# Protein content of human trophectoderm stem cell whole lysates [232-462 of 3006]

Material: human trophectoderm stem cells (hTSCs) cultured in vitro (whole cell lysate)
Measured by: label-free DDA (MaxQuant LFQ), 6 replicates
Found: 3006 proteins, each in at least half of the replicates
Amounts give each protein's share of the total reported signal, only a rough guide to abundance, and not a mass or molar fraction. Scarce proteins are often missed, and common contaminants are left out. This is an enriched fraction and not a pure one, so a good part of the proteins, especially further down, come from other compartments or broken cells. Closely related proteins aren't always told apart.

232. NPEPPS [P55786] — 0.07%, annotated in: cytoplasm and cytosol
233. COPB2 [P35606] — 0.07%, annotated in: cytoplasm and cytosol
234. TFRC [P02786] — 0.07%, annotated in: cell membrane and melanosome
235. CDV3 [Q9UKY7] — 0.07%, annotated in: cytoplasm
236. FUS [P35637] — 0.069%, annotated in: nucleus
237. PARK7 [Q99497] — 0.069%, annotated in: cell membrane and cytoplasm
238. EIF4G1 [E9PGM1] — 0.069%
239. PPA1 [Q15181] — 0.069%, annotated in: cytoplasm
240. PSME1 [Q06323] — 0.069%
241. ZYX [Q15942] — 0.068%, annotated in: cytoplasm and cytoskeleton
242. CAPZA1 [P52907] — 0.068%, annotated in: cytoplasm and cytoskeleton
243. ILF3 [Q12906] — 0.067%, annotated in: nucleus and nucleolus
244. PDLIM5 [Q96HC4] — 0.067%, annotated in: postsynaptic density and presynapse
245. BASP1 [P80723] — 0.067%, annotated in: cell membrane and cell projection
246. NONO [Q15233] — 0.067%, annotated in: nucleus and nucleolus
247. RPL23A [P62750] — 0.066%, annotated in: cytoplasm and nucleus
248. PA2G4 [Q9UQ80] — 0.066%, annotated in: cytoplasm and nucleus
249. RPL10A [P62906] — 0.066%, annotated in: cytoplasm
250. RAB7A [P51149] — 0.066%, annotated in: cytoplasmic vesicle and phagosome membrane
251. EIF3A [Q14152] — 0.066%, annotated in: cytoplasm
252. CTTN [Q14247] — 0.065%, annotated in: cytoplasm and cytoskeleton
253. DDOST [P39656] — 0.065%, annotated in: endoplasmic reticulum
254. EHD1 [Q9H4M9] — 0.065%, annotated in: recycling endosome membrane and early endosome membrane
255. RPL9 [P32969] — 0.064%, annotated in: cytoplasm
256. TUFM [P49411] — 0.064%, annotated in: mitochondrion
257. PAFAH1B3 [Q15102] — 0.063%, annotated in: cytoplasm
258. DPYSL3 [Q14195] — 0.063%, annotated in: cytoplasm and cell projection
259. CAPNS1 [P04632] — 0.063%, annotated in: cytoplasm and cell membrane
260. ESYT1 [Q9BSJ8] — 0.063%, annotated in: endoplasmic reticulum and cell membrane
261. FKBP10 [Q96AY3] — 0.062%, annotated in: endoplasmic reticulum
262. H1-5 [P16401] — 0.062%, annotated in: nucleus and chromosome
263. ARPC4 [P59998] — 0.061%, annotated in: cytoplasm and cytoskeleton
264. PSMC2 [P35998] — 0.061%, annotated in: cytoplasm
265. HMGB1 [P09429] — 0.061%, annotated in: nucleus and chromosome
266. PSMA7 [O14818] — 0.06%, annotated in: cytoplasm and nucleus
267. CAPZB [B1AK88] — 0.059%
268. RAB6A [P20340] — 0.059%, annotated in: Golgi and cytoplasmic vesicle
269. ATIC [P31939] — 0.059%, annotated in: cytoplasm and cytosol
270. SEPTIN9 [Q9UHD8] — 0.059%, annotated in: cytoplasm and cytoskeleton
271. RPS19 [P39019] — 0.059%, annotated in: cytoplasm and nucleus
272. PSMD1 [Q99460] — 0.059%
273. HNRNPD [Q14103] — 0.058%, annotated in: nucleus and cytoplasm
274. CACYBP [Q9HB71] — 0.058%, annotated in: nucleus and cytoplasm
275. GSN [P06396] — 0.058%, annotated in: cytoplasm and cytoskeleton
276. ACTR3 [P61158] — 0.058%, annotated in: cytoplasm and cytoskeleton
277. CALU [O43852] — 0.058%, annotated in: endoplasmic reticulum and Golgi
278. RPS21 [P63220] — 0.058%, annotated in: cytoplasm and cytosol
279. PSMA5 [P28066] — 0.058%, annotated in: cytoplasm and nucleus
280. EPRS1 [P07814] — 0.057%, annotated in: cytoplasm and cytosol
281. H1-2 [P16403] — 0.057%, annotated in: nucleus and chromosome
282. HK1 [P19367] — 0.057%, annotated in: mitochondrion and cytoplasm
283. LRPPRC [P42704] — 0.057%, annotated in: mitochondrion and nucleus
284. PHB2 [Q99623] — 0.056%, annotated in: mitochondrion and cytoplasm
285. AP2B1 [P63010] — 0.056%, annotated in: cell membrane and membrane
286. PEBP1 [P30086] — 0.056%, annotated in: cytoplasm
287. SEC31A [O94979] — 0.056%, annotated in: cytoplasm and cytoplasmic vesicle
288. KHSRP [Q92945] — 0.056%, annotated in: nucleus and cytoplasm
289. ITGA2 [P17301] — 0.056%, annotated in: membrane
290. GFPT1 [Q06210] — 0.055%
291. LMAN1 [P49257] — 0.055%, annotated in: endoplasmic reticulum and Golgi
292. YWHAQ [P27348] — 0.055%, annotated in: cytoplasm
293. RPL27A [P46776] — 0.055%, annotated in: cytoplasm
294. TNC [P24821] — 0.054%, annotated in: secreted and extracellular space
295. PGD [P52209] — 0.054%, annotated in: cytoplasm
296. FKBP1A [P62942] — 0.054%, annotated in: cytoplasm and cytosol
297. HDGF [P51858] — 0.054%, annotated in: nucleus and cytoplasm
298. LMO7 [E9PMS6] — 0.054%
299. KIF5B [P33176] — 0.053%, annotated in: cytoplasm and cytoskeleton
300. YBX3 [P16989] — 0.053%, annotated in: cytoplasm and nucleus
301. GSTO1 [P78417] — 0.053%, annotated in: cytoplasm and cytosol
302. RPL21 [P46778] — 0.053%, annotated in: cytoplasm and cytosol
303. PRDX4 [Q13162] — 0.053%, annotated in: cytoplasm and endoplasmic reticulum
304. RPL5 [P46777] — 0.053%, annotated in: cytoplasm and nucleus
305. HSPH1 [Q92598] — 0.052%, annotated in: cytoplasm
306. ACTR2 [P61160] — 0.052%, annotated in: cytoplasm and cytoskeleton
307. BTF3 [P20290] — 0.052%, annotated in: cytoplasm and nucleus
308. RPL3 [P39023] — 0.052%, annotated in: nucleus and nucleolus
309. MAP1A [P78559] — 0.052%, annotated in: cytoplasm and cytoskeleton
310. LASP1 [Q14847] — 0.051%, annotated in: cytoplasm and cell cortex
311. IMMT [Q16891] — 0.051%, annotated in: mitochondrion
312. IARS1 [P41252] — 0.051%, annotated in: cytoplasm and cytosol
313. CBR1 [P16152] — 0.051%, annotated in: cytoplasm
314. NT5E [P21589] — 0.051%, annotated in: cell membrane
315. NACA [Q13765] — 0.051%, annotated in: cytoplasm and nucleus
316. UBAP2L [Q14157] — 0.05%, annotated in: nucleus and chromosome
317. UGGT1 [Q9NYU2] — 0.05%, annotated in: endoplasmic reticulum
318. GCN1 [Q92616] — 0.05%, annotated in: cytoplasm
319. PSMD11 [O00231] — 0.05%, annotated in: nucleus and cytoplasm
320. HLA-A [P04439] — 0.05%, annotated in: cell membrane and endoplasmic reticulum
321. EIF2S3/EIF2S3B [P41091] — 0.05%, annotated in: cytoplasm and cytosol
322. CAND1 [Q86VP6] — 0.049%, annotated in: cytoplasm and nucleus
323. RPL24 [P83731] — 0.049%, annotated in: cytoplasm
324. RCN1 [Q15293] — 0.049%, annotated in: endoplasmic reticulum
325. SF3B2 [Q13435] — 0.049%, annotated in: nucleus
326. DDX39B [Q13838] — 0.049%, annotated in: nucleus and cytoplasm
327. MATR3 [P43243] — 0.049%, annotated in: nucleus
328. IPO5 [O00410] — 0.049%, annotated in: cytoplasm and nucleus
329. RPL23 [P62829] — 0.049%, annotated in: cytoplasm
330. G3BP1 [Q13283] — 0.048%, annotated in: cytoplasm and cytosol
331. CAPN2 [P17655] — 0.048%, annotated in: cytoplasm and cell membrane
332. SOD2 [P04179] — 0.048%, annotated in: mitochondrion
333. SFPQ [P23246] — 0.048%, annotated in: nucleus and cytoplasm
334. RTCB [Q9Y3I0] — 0.048%, annotated in: nucleus and cytoplasm
335. CAPZA2 [P47755] — 0.048%
336. G6PD [P11413] — 0.048%, annotated in: cytoplasm and cytosol
337. RPS27L [Q71UM5] — 0.047%
338. CAD [P27708] — 0.047%, annotated in: cytoplasm and nucleus
339. NNMT [P40261] — 0.047%, annotated in: cytoplasm
340. CLIC4 [Q9Y696] — 0.047%, annotated in: cytoplasm and cytoskeleton
341. AHCY [P23526] — 0.047%, annotated in: cytoplasm and melanosome
342. CDC37 [Q16543] — 0.046%, annotated in: cytoplasm
343. TXN [P10599] — 0.046%, annotated in: nucleus and cytoplasm
344. RUVBL1 [Q9Y265] — 0.046%, annotated in: nucleus and nucleoplasm
345. TXNDC5 [Q8NBS9] — 0.046%, annotated in: endoplasmic reticulum
346. PRPF8 [Q6P2Q9] — 0.045%, annotated in: nucleus
347. SLC3A2 [P08195] — 0.045%, annotated in: apical cell membrane and cell membrane
348. DARS1 [P14868] — 0.045%, annotated in: cytoplasm and cytosol
349. IDH1 [O75874] — 0.044%, annotated in: cytoplasm and cytosol
350. PLOD1 [Q02809] — 0.044%, annotated in: rough endoplasmic reticulum membrane
351. SHMT2 [P34897] — 0.044%, annotated in: mitochondrion and cytoplasm
352. PAICS [P22234] — 0.044%
353. CS [O75390] — 0.044%, annotated in: mitochondrion
354. EEA1 [Q15075] — 0.043%, annotated in: cytoplasm and early endosome membrane
355. YWHAG [P61981] — 0.043%, annotated in: cytoplasm and cytosol
356. UBR4 [Q5T4S7] — 0.043%, annotated in: cytoplasm and cytoskeleton
357. PRDX5 [P30044] — 0.043%, annotated in: mitochondrion and cytoplasm
358. CAPRIN1 [Q14444] — 0.043%, annotated in: cytoplasm and cytoplasmic ribonucleoprotein granule
359. SSR4 [P51571] — 0.043%, annotated in: endoplasmic reticulum
360. CSRP1 [P21291] — 0.043%, annotated in: nucleus
361. DCTN2 [Q13561] — 0.043%, annotated in: cytoplasm and cytoskeleton
362. PAK2 [Q13177] — 0.043%, annotated in: cytoplasm and nucleus
363. EIF3C/EIF3CL [Q99613] — 0.042%, annotated in: cytoplasm
364. RPL19 [P84098] — 0.042%, annotated in: cytoplasm
365. SCP2 [P22307] — 0.042%, annotated in: peroxisome and cytoplasm
366. GARS1 [P41250] — 0.042%, annotated in: cytoplasm and cell projection
367. FUBP1 [Q96AE4] — 0.042%, annotated in: nucleus
368. HMGA1 [P17096] — 0.042%, annotated in: nucleus and chromosome
369. MTHFD1 [P11586] — 0.041%, annotated in: cytoplasm
370. LMNB2 [Q03252] — 0.041%, annotated in: nucleus
371. DBN1 [Q16643] — 0.041%, annotated in: cytoplasm and cell projection
372. AP2A1 [O95782] — 0.041%, annotated in: cell membrane and membrane
373. APMAP [Q9HDC9] — 0.041%, annotated in: membrane
374. RANBP1 [P43487] — 0.041%
375. PSMC3 [R4GNH3] — 0.041%
376. PALLD [Q8WX93] — 0.041%, annotated in: cytoplasm and cytoskeleton
377. PALM2AKAP2 [Q9Y2D5] — 0.041%, annotated in: apical cell membrane
378. RPS18 [P62269] — 0.041%, annotated in: cytoplasm
379. STRAP [Q9Y3F4] — 0.041%, annotated in: cytoplasm and nucleus
380. DDX3X [O00571] — 0.041%, annotated in: cell membrane and nucleus
381. HNRNPR [O43390] — 0.041%, annotated in: nucleus and microsome
382. ATP5PO [P48047] — 0.04%, annotated in: mitochondrion
383. RARS1 [P54136] — 0.04%, annotated in: cytoplasm and cytosol
384. RPL10 [P27635] — 0.04%, annotated in: cytoplasm
385. VARS1 [P26640] — 0.04%
386. METAP2 [P50579] — 0.04%, annotated in: cytoplasm
387. RPL36 [Q9Y3U8] — 0.04%, annotated in: cytoplasm and cytosol
388. PSMD3 [O43242] — 0.04%
389. GOT2 [P00505] — 0.04%, annotated in: mitochondrion and cell membrane
390. MYO1C [O00159] — 0.04%, annotated in: cytoplasm and nucleus
391. MYDGF [Q969H8] — 0.039%, annotated in: secreted and endoplasmic reticulum
392. SRRM2 [Q9UQ35] — 0.039%, annotated in: nucleus
393. EIF2S1 [P05198] — 0.039%, annotated in: cytoplasm and stress granule
394. IGF2BP1 [Q9NZI8] — 0.039%, annotated in: nucleus and cytoplasm
395. RPS24 [P62847] — 0.039%, annotated in: cytoplasm and nucleus
396. ACO1 [P21399] — 0.039%, annotated in: cytoplasm and cytosol
397. IMPDH2 [P12268] — 0.039%, annotated in: cytoplasm and nucleus
398. SEC22B [O75396] — 0.039%, annotated in: endoplasmic reticulum and Golgi
399. BSG [P35613] — 0.038%, annotated in: melanosome and cell membrane
400. PDLIM7 [Q9NR12] — 0.038%, annotated in: cytoplasm and cytoskeleton
401. EIF4H [Q15056] — 0.038%, annotated in: cytoplasm and perinuclear region
402. RPL15 [P61313] — 0.038%, annotated in: cytoplasm
403. SEPTIN11 [Q9NVA2] — 0.038%, annotated in: cytoplasm and cytoskeleton
404. PAPSS2 [O95340] — 0.038%
405. EIF6 [P56537] — 0.038%, annotated in: cytoplasm and nucleus
406. HADHB [P55084] — 0.038%, annotated in: mitochondrion and endoplasmic reticulum
407. RPL13A/RPL13AP3 [P40429] — 0.037%, annotated in: cytoplasm
408. RAB11B/RAB11A [Q15907] — 0.037%, annotated in: recycling endosome membrane and cytoplasmic vesicle
409. EIF3F [O00303] — 0.037%, annotated in: cytoplasm
410. STOM [P27105] — 0.037%, annotated in: cell membrane and cytoplasm
411. NDUFS1 [P28331] — 0.037%, annotated in: mitochondrion
412. PSMC6 [P62333] — 0.037%, annotated in: cytoplasm and nucleus
413. DDX21 [Q9NR30] — 0.037%, annotated in: nucleus and nucleolus
414. HNRNPA3 [P51991] — 0.037%, annotated in: nucleus
415. TPR [P12270] — 0.037%, annotated in: nucleus and nuclear pore complex
416. FAM114A1 [Q8IWE2] — 0.036%, annotated in: cytoplasm
417. CTSD [P07339] — 0.036%, annotated in: lysosome and melanosome
418. EIF3E [P60228] — 0.036%, annotated in: cytoplasm and nucleus
419. ATP2B4 [P23634] — 0.036%, annotated in: cell membrane and cell projection
420. DDX5 [P17844] — 0.036%, annotated in: nucleus and nucleolus
421. PYGB [P11216] — 0.036%
422. QARS1 [P47897] — 0.035%, annotated in: cytoplasm and cytosol
423. COL1A1 [P02452] — 0.035%, annotated in: secreted and extracellular space
424. KPNA2 [P52292] — 0.035%, annotated in: cytoplasm and nucleus
425. VPS35 [Q96QK1] — 0.035%, annotated in: cytoplasm and membrane
426. SUB1 [P53999] — 0.035%, annotated in: nucleus
427. ACO2 [Q99798] — 0.035%, annotated in: mitochondrion
428. ETFA [P13804] — 0.035%, annotated in: mitochondrion
429. IGF2BP2 [Q9Y6M1] — 0.035%, annotated in: nucleus and cytoplasm
430. SLC25A3 [Q00325] — 0.035%, annotated in: mitochondrion
431. DDX1 [Q92499] — 0.034%, annotated in: nucleus and cytoplasm
432. ACTR1A [P61163] — 0.034%, annotated in: cytoplasm and cytoskeleton
433. ANXA11 [P50995] — 0.034%, annotated in: cytoplasm and melanosome
434. ACAA2 [P42765] — 0.034%, annotated in: mitochondrion
435. NQO1 [P15559] — 0.034%, annotated in: cytoplasm and cytosol
436. LMNB1 [P20700] — 0.034%, annotated in: nucleus
437. PSMD2 [Q13200] — 0.034%
438. PSMD14 [O00487] — 0.034%
439. RUVBL2 [Q9Y230] — 0.034%, annotated in: nucleus and nucleoplasm
440. SF3B1 [O75533] — 0.034%, annotated in: nucleus
441. PSMB1 [P20618] — 0.034%, annotated in: cytoplasm and nucleus
442. RPS5 [P46782] — 0.034%, annotated in: cytoplasm and nucleus
443. PSMA6 [P60900] — 0.033%, annotated in: cytoplasm and nucleus
444. RPLP1 [P05386] — 0.033%
445. MAPRE1 [Q15691] — 0.033%, annotated in: cytoplasm and cytoskeleton
446. SF3B3 [Q15393] — 0.033%, annotated in: nucleus
447. MAT2A [P31153] — 0.033%
448. EFTUD2 [Q15029] — 0.033%, annotated in: nucleus
449. TGFBI [Q15582] — 0.033%, annotated in: secreted and extracellular space
450. DCTN1 [Q14203] — 0.033%, annotated in: cytoplasm and cytoskeleton
451. CBX3 [Q13185] — 0.033%, annotated in: nucleus
452. PSMC4 [P43686] — 0.033%, annotated in: cytoplasm and nucleus
453. RAB14 [P61106] — 0.033%, annotated in: recycling endosome and early endosome membrane
454. PSMA1 [P25786] — 0.033%, annotated in: cytoplasm and nucleus
455. ALDH18A1 [P54886] — 0.033%, annotated in: mitochondrion
456. FH [P07954] — 0.033%, annotated in: mitochondrion and cytoplasm
457. LTA4H [P09960] — 0.033%, annotated in: cytoplasm
458. MX1 [P20591] — 0.033%, annotated in: cytoplasm and endoplasmic reticulum
459. LARS1 [Q9P2J5] — 0.032%, annotated in: cytoplasm
460. PSMC5 [P62195] — 0.032%, annotated in: cytoplasm and nucleus
461. PRDX3 [P30048] — 0.032%, annotated in: mitochondrion and cytoplasm
462. ACADVL [P49748] — 0.032%, annotated in: mitochondrion